**CTHT_0017250 (Phosphoketolase-like protein) in Chaetomium thermophilum [G0S2H5]**

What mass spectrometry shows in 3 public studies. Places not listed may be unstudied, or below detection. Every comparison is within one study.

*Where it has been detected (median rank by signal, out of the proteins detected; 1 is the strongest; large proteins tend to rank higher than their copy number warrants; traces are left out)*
  cultured cells [no. 140 of 5000 (1 study)]
  mycelium [no. 800 of 3700 (1 study)]

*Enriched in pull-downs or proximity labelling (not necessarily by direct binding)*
  SND3-TwinStrep/CCDC47-FLAG pull-down vs wild-type control pull-down, in anti-FLAG pull-downs from Chaetomium thermophilum membranes: quantified only in SND3/CCDC47 IP (n=4)
  SND3-TwinStrep/CCDC47-FLAG pull-down vs wild-type control pull-down, both in the ribosome-pellet fraction, in ribosome-pellet fraction of anti-FLAG pull-downs from Chaetomium thermophilum membranes: quantified only in SND3/CCDC47 pellet (n=4)